## Danio rerio ppp2cab, Serine/threonine-protein phosphatase

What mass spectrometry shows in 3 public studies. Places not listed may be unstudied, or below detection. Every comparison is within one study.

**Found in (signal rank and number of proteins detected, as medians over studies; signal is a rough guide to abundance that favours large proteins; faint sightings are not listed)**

* sperm; #420 of 4700 (1 study)
* gastrointestinal tract; #340 of 1700 (1 study)
* eye; #1600 of 2700 (1 study)